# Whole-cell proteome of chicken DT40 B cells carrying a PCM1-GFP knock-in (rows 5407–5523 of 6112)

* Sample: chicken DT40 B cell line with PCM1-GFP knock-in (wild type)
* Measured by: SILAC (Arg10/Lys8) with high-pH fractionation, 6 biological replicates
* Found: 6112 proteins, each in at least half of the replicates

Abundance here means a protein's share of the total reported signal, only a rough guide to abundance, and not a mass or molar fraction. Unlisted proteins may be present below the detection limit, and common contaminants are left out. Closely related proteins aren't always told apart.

{"gene_or_accession": "MERTK", "protein_name": "Isoform of A0A1D5PMV1, Uncharacterized protein", "amount (ppm)": 1.4, "found_in": "4/6"}
{"gene_or_accession": "A0A1D5NYW5", "protein_name": "Peptidylprolyl isomerase", "amount (ppm)": 1.3, "found_in": "5/6"}
{"gene_or_accession": "ATF3", "protein_name": "Uncharacterized protein", "amount (ppm)": 1.3, "found_in": "4/6"}
{"gene_or_accession": "TES", "protein_name": "Testin", "amount (ppm)": 1.3, "found_in": "5/6"}
{"gene_or_accession": "TMEM94", "protein_name": "Isoform of F1N9I3, Uncharacterized protein", "amount (ppm)": 1.3, "found_in": "5/6"}
{"gene_or_accession": "DZIP1", "protein_name": "Uncharacterized protein", "amount (ppm)": 1.3, "found_in": "5/6"}
{"gene_or_accession": "DNAJB14", "protein_name": "Uncharacterized protein", "amount (ppm)": 1.3, "found_in": "6/6"}
{"gene_or_accession": "TSPAN3", "protein_name": "Isoform of A0A1D5P279, Tetraspanin", "amount (ppm)": 1.3, "found_in": "6/6"}
{"gene_or_accession": "RFX5", "protein_name": "Uncharacterized protein", "amount (ppm)": 1.3, "found_in": "5/6"}
{"gene_or_accession": "R4GH42", "protein_name": "Carbohydrate sulfotransferase", "amount (ppm)": 1.3, "found_in": "4/6"}
{"gene_or_accession": "CCNA2", "protein_name": "Cyclin-A2", "amount (ppm)": 1.3, "found_in": "6/6"}
{"gene_or_accession": "LOC107050016", "protein_name": "Uncharacterized protein", "amount (ppm)": 1.3, "found_in": "5/6"}
{"gene_or_accession": "C6H10ORF88", "protein_name": "Uncharacterized protein", "amount (ppm)": 1.3, "found_in": "6/6"}
{"gene_or_accession": "MCM10", "protein_name": "Uncharacterized protein", "amount (ppm)": 1.3, "found_in": "6/6"}
{"gene_or_accession": "AP3M2", "protein_name": "Uncharacterized protein", "amount (ppm)": 1.3, "found_in": "5/6"}
{"gene_or_accession": "A0A1D5P8G6", "protein_name": "Uncharacterized protein", "amount (ppm)": 1.3, "found_in": "6/6"}
{"gene_or_accession": "UBE3D", "protein_name": "Uncharacterized protein", "amount (ppm)": 1.3, "found_in": "5/6"}
{"gene_or_accession": "ITIH2", "protein_name": "Uncharacterized protein", "amount (ppm)": 1.3, "found_in": "6/6"}
{"gene_or_accession": "F1P3X8", "protein_name": "Uncharacterized protein", "amount (ppm)": 1.3, "found_in": "4/6"}
{"gene_or_accession": "A0A1D5PFZ0", "protein_name": "Isoform of A0A1D5NZH4, Uncharacterized protein", "amount (ppm)": 1.3, "found_in": "5/6"}
{"gene_or_accession": "CCDC14", "protein_name": "Uncharacterized protein", "amount (ppm)": 1.3, "found_in": "5/6"}
{"gene_or_accession": "CEP83", "protein_name": "Uncharacterized protein", "amount (ppm)": 1.3, "found_in": "6/6"}
{"gene_or_accession": "TIMM17A", "protein_name": "Isoform of F1NM85, Uncharacterized protein", "amount (ppm)": 1.3, "found_in": "4/6"}
{"gene_or_accession": "TOMM6", "protein_name": "Uncharacterized protein", "amount (ppm)": 1.3, "found_in": "4/6"}
{"gene_or_accession": "KRIT1", "protein_name": "Uncharacterized protein", "amount (ppm)": 1.3, "found_in": "3/6"}
{"gene_or_accession": "BBS9", "protein_name": "Uncharacterized protein", "amount (ppm)": 1.3, "found_in": "4/6"}
{"gene_or_accession": "L3MBTL4", "protein_name": "Isoform of A0A1D5NWD4, Uncharacterized protein", "amount (ppm)": 1.3, "found_in": "5/6"}
{"gene_or_accession": "GON4L", "protein_name": "Uncharacterized protein", "amount (ppm)": 1.3, "found_in": "5/6"}
{"gene_or_accession": "F1NAT2", "protein_name": "Uncharacterized protein", "amount (ppm)": 1.3, "found_in": "6/6"}
{"gene_or_accession": "ZDHHC3", "protein_name": "Palmitoyltransferase", "amount (ppm)": 1.3, "found_in": "4/6"}
{"gene_or_accession": "DDB2", "protein_name": "DNA damage-binding protein 2", "amount (ppm)": 1.3, "found_in": "6/6"}
{"gene_or_accession": "CHAC1", "protein_name": "Gamma-glutamylcyclotransferase", "amount (ppm)": 1.3, "found_in": "5/6"}
{"gene_or_accession": "SOX11", "protein_name": "Transcription factor SOX-11", "amount (ppm)": 1.3, "found_in": "3/6"}
{"gene_or_accession": "CASP9", "protein_name": "Caspase", "amount (ppm)": 1.3, "found_in": "6/6"}
{"gene_or_accession": "TRMT13", "protein_name": "Uncharacterized protein", "amount (ppm)": 1.3, "found_in": "6/6"}
{"gene_or_accession": "GPRIN1", "protein_name": "Uncharacterized protein", "amount (ppm)": 1.2, "found_in": "5/6"}
{"gene_or_accession": "PHKA2", "protein_name": "Isoform of E1BTZ6, Uncharacterized protein", "amount (ppm)": 1.2, "found_in": "4/6"}
{"gene_or_accession": "F1NXW2", "protein_name": "Uncharacterized protein", "amount (ppm)": 1.2, "found_in": "5/6"}
{"gene_or_accession": "DTNBP1", "protein_name": "Dysbindin", "amount (ppm)": 1.2, "found_in": "5/6"}
{"gene_or_accession": "NEK2", "protein_name": "Isoform of A0A1L1RXK7, Uncharacterized protein", "amount (ppm)": 1.2, "found_in": "4/6"}
{"gene_or_accession": "KIF18B", "protein_name": "Kinesin-like protein KIF18B", "amount (ppm)": 1.2, "found_in": "4/6"}
{"gene_or_accession": "PTPRA", "protein_name": "Isoform of A0A1L1RRB0, Receptor-type tyrosine-protein phosphatase", "amount (ppm)": 1.2, "found_in": "5/6"}
{"gene_or_accession": "OTUD7B", "protein_name": "Uncharacterized protein", "amount (ppm)": 1.2, "found_in": "5/6"}
{"gene_or_accession": "CDK2AP1", "protein_name": "Isoform of A0A1D5NV70, Uncharacterized protein", "amount (ppm)": 1.2, "found_in": "4/6"}
{"gene_or_accession": "CA5", "protein_name": "Uncharacterized protein", "amount (ppm)": 1.2, "found_in": "3/6"}
{"gene_or_accession": "A0A1D5PFE1", "protein_name": "Isoform of A0A1D5P0G9, Uncharacterized protein", "amount (ppm)": 1.2, "found_in": "5/6"}
{"gene_or_accession": "ZNF212", "protein_name": "Uncharacterized protein", "amount (ppm)": 1.2, "found_in": "6/6"}
{"gene_or_accession": "HIF1AN", "protein_name": "Uncharacterized protein", "amount (ppm)": 1.2, "found_in": "5/6"}
{"gene_or_accession": "F1NI85", "protein_name": "Uncharacterized protein", "amount (ppm)": 1.2, "found_in": "4/6"}
{"gene_or_accession": "RHBDD1", "protein_name": "Uncharacterized protein", "amount (ppm)": 1.2, "found_in": "4/6"}
{"gene_or_accession": "KBTBD8", "protein_name": "Isoform of A0A1D5PX74, Uncharacterized protein", "amount (ppm)": 1.2, "found_in": "5/6"}
{"gene_or_accession": "CD99L2", "protein_name": "Uncharacterized protein", "amount (ppm)": 1.2, "found_in": "6/6"}
{"gene_or_accession": "chB1", "protein_name": "ChB1", "amount (ppm)": 1.2, "found_in": "5/6"}
{"gene_or_accession": "C1H12ORF66", "protein_name": "KICSTOR subunit 2", "amount (ppm)": 1.2, "found_in": "5/6"}
{"gene_or_accession": "AP5Z1", "protein_name": "Isoform of A0A1D5P007, Uncharacterized protein", "amount (ppm)": 1.2, "found_in": "5/6"}
{"gene_or_accession": "F1NSM1", "protein_name": "Uncharacterized protein", "amount (ppm)": 1.2, "found_in": "5/6"}
{"gene_or_accession": "F1NTI4", "protein_name": "Uncharacterized protein", "amount (ppm)": 1.2, "found_in": "4/6"}
{"gene_or_accession": "DAGLB", "protein_name": "Uncharacterized protein", "amount (ppm)": 1.2, "found_in": "4/6"}
{"gene_or_accession": "FKBP14", "protein_name": "Peptidylprolyl isomerase", "amount (ppm)": 1.2, "found_in": "4/6"}
{"gene_or_accession": "LRRC8B", "protein_name": "Isoform of E1BZK2, Uncharacterized protein", "amount (ppm)": 1.2, "found_in": "5/6"}
{"gene_or_accession": "PHACTR2", "protein_name": "Phosphatase and actin regulator", "amount (ppm)": 1.2, "found_in": "4/6"}
{"gene_or_accession": "F1P4H0", "protein_name": "Uncharacterized protein", "amount (ppm)": 1.2, "found_in": "5/6"}
{"gene_or_accession": "A0A1D5PMY7", "protein_name": "Uncharacterized protein", "amount (ppm)": 1.2, "found_in": "3/6"}
{"gene_or_accession": "C4", "protein_name": "Uncharacterized protein", "amount (ppm)": 1.2, "found_in": "5/6"}
{"gene_or_accession": "TRMT11", "protein_name": "tRNA (guanine(10)-N(2))-methyltransferase TRMT11", "amount (ppm)": 1.2, "found_in": "6/6"}
{"gene_or_accession": "CEP120", "protein_name": "Uncharacterized protein", "amount (ppm)": 1.2, "found_in": "5/6"}
{"gene_or_accession": "SGK3", "protein_name": "Uncharacterized protein", "amount (ppm)": 1.2, "found_in": "6/6"}
{"gene_or_accession": "TCP11L2", "protein_name": "Uncharacterized protein", "amount (ppm)": 1.2, "found_in": "5/6"}
{"gene_or_accession": "HABP4", "protein_name": "Intracellular hyaluronan-binding protein 4", "amount (ppm)": 1.2, "found_in": "6/6"}
{"gene_or_accession": "FAM222B", "protein_name": "Isoform of A0A1D5P9X1, Uncharacterized protein", "amount (ppm)": 1.2, "found_in": "4/6"}
{"gene_or_accession": "XBP1", "protein_name": "Uncharacterized protein", "amount (ppm)": 1.2, "found_in": "4/6"}
{"gene_or_accession": "ALCAM", "protein_name": "CD166 antigen", "amount (ppm)": 1.2, "found_in": "5/6"}
{"gene_or_accession": "P13914", "protein_name": "Arylamine N-acetyltransferase, pineal gland isozyme NAT-3", "amount (ppm)": 1.2, "found_in": "5/6"}
{"gene_or_accession": "KLHL6", "protein_name": "Uncharacterized protein", "amount (ppm)": 1.2, "found_in": "3/6"}
{"gene_or_accession": "SLC18B1", "protein_name": "Uncharacterized protein", "amount (ppm)": 1.1, "found_in": "5/6"}
{"gene_or_accession": "DSP", "protein_name": "Uncharacterized protein", "amount (ppm)": 1.1, "found_in": "5/6"}
{"gene_or_accession": "FER", "protein_name": "Tyrosine-protein kinase", "amount (ppm)": 1.1, "found_in": "5/6"}
{"gene_or_accession": "A0A1D5PLZ7", "protein_name": "Isoform of A0A1D5NYB0, Histone acetyltransferase", "amount (ppm)": 1.1, "found_in": "3/6"}
{"gene_or_accession": "SLC37A4", "protein_name": "Isoform of F1NTH9, Uncharacterized protein", "amount (ppm)": 1.1, "found_in": "3/6"}
{"gene_or_accession": "FEM1B", "protein_name": "Protein fem-1 homolog B", "amount (ppm)": 1.1, "found_in": "4/6"}
{"gene_or_accession": "A0A1D5P8Y3", "protein_name": "Uncharacterized protein", "amount (ppm)": 1.1, "found_in": "4/6"}
{"gene_or_accession": "UBXN2B", "protein_name": "UBX domain-containing protein 2B", "amount (ppm)": 1.1, "found_in": "4/6"}
{"gene_or_accession": "GNPDA1", "protein_name": "Glucosamine-6-phosphate isomerase", "amount (ppm)": 1.1, "found_in": "4/6"}
{"gene_or_accession": "SBNO2", "protein_name": "Isoform of A0A1D5PRM4, Uncharacterized protein", "amount (ppm)": 1.1, "found_in": "5/6"}
{"gene_or_accession": "EDARADD", "protein_name": "Isoform of A0A1D5NYE5, Uncharacterized protein", "amount (ppm)": 1.1, "found_in": "6/6"}
{"gene_or_accession": "AMOT", "protein_name": "Uncharacterized protein", "amount (ppm)": 1.1, "found_in": "4/6"}
{"gene_or_accession": "TMEM177", "protein_name": "Isoform of E1BWW7, Uncharacterized protein", "amount (ppm)": 1.1, "found_in": "4/6"}
{"gene_or_accession": "RASAL1", "protein_name": "Uncharacterized protein", "amount (ppm)": 1.1, "found_in": "4/6"}
{"gene_or_accession": "NT5C1B", "protein_name": "Uncharacterized protein", "amount (ppm)": 1.1, "found_in": "6/6"}
{"gene_or_accession": "ICE2", "protein_name": "Uncharacterized protein", "amount (ppm)": 1.1, "found_in": "5/6"}
{"gene_or_accession": "TROVE2", "protein_name": "Uncharacterized protein", "amount (ppm)": 1.1, "found_in": "5/6"}
{"gene_or_accession": "GNB1L", "protein_name": "Uncharacterized protein", "amount (ppm)": 1.1, "found_in": "5/6"}
{"gene_or_accession": "F1NV94", "protein_name": "Uncharacterized protein", "amount (ppm)": 1.1, "found_in": "4/6"}
{"gene_or_accession": "AKAP17A", "protein_name": "Uncharacterized protein", "amount (ppm)": 1.1, "found_in": "4/6"}
{"gene_or_accession": "NEK7", "protein_name": "Uncharacterized protein", "amount (ppm)": 1.1, "found_in": "4/6"}
{"gene_or_accession": "SNCAIP", "protein_name": "Isoform of A0A1D5P2E5, Uncharacterized protein", "amount (ppm)": 1.1, "found_in": "4/6"}
{"gene_or_accession": "USP53", "protein_name": "Uncharacterized protein", "amount (ppm)": 1.1, "found_in": "6/6"}
{"gene_or_accession": "BUB1", "protein_name": "Uncharacterized protein", "amount (ppm)": 1.1, "found_in": "6/6"}
{"gene_or_accession": "JARID2", "protein_name": "Protein Jumonji", "amount (ppm)": 1.1, "found_in": "5/6"}
{"gene_or_accession": "GKAP1", "protein_name": "Uncharacterized protein", "amount (ppm)": 1.1, "found_in": "3/6"}
{"gene_or_accession": "MIF4GD", "protein_name": "Uncharacterized protein", "amount (ppm)": 1.1, "found_in": "4/6"}
{"gene_or_accession": "ANKRD49", "protein_name": "Uncharacterized protein", "amount (ppm)": 1.1, "found_in": "4/6"}
{"gene_or_accession": "SPRYD3", "protein_name": "Uncharacterized protein", "amount (ppm)": 1.1, "found_in": "5/6"}
{"gene_or_accession": "F1NZZ7", "protein_name": "Uncharacterized protein", "amount (ppm)": 1.1, "found_in": "6/6"}
{"gene_or_accession": "EAF2", "protein_name": "ELL-associated factor 2", "amount (ppm)": 1.1, "found_in": "6/6"}
{"gene_or_accession": "MAST2", "protein_name": "Isoform of A0A1D5PE58, Uncharacterized protein", "amount (ppm)": 1.1, "found_in": "4/6"}
{"gene_or_accession": "LOC395611", "protein_name": "glutathione transferase", "amount (ppm)": 1.1, "found_in": "5/6"}
{"gene_or_accession": "NDEL1", "protein_name": "Nuclear distribution protein nudE-like 1", "amount (ppm)": 1.1, "found_in": "4/6"}
{"gene_or_accession": "A0A1D5NX18", "protein_name": "Histone-lysine N-methyltransferase", "amount (ppm)": 1.1, "found_in": "4/6"}
{"gene_or_accession": "TERF1", "protein_name": "Uncharacterized protein", "amount (ppm)": 1.1, "found_in": "5/6"}
{"gene_or_accession": "SMAD5", "protein_name": "Mothers against decapentaplegic homolog 5", "amount (ppm)": 1.1, "found_in": "4/6"}
{"gene_or_accession": "A0A1D5PM45", "protein_name": "Isoform of A0A1D5P615, POU domain protein", "amount (ppm)": 1.1, "found_in": "4/6"}
{"gene_or_accession": "PRKCI", "protein_name": "Protein kinase C", "amount (ppm)": 1.1, "found_in": "5/6"}
{"gene_or_accession": "PDE3B", "protein_name": "Phosphodiesterase", "amount (ppm)": 1.1, "found_in": "3/6"}
{"gene_or_accession": "DPY19L1", "protein_name": "Uncharacterized protein", "amount (ppm)": 1.1, "found_in": "5/6"}
{"gene_or_accession": "OFD1", "protein_name": "Isoform of F1NGR2, Uncharacterized protein", "amount (ppm)": 1.1, "found_in": "5/6"}
{"gene_or_accession": "SYNJ1", "protein_name": "Uncharacterized protein", "amount (ppm)": 1.1, "found_in": "5/6"}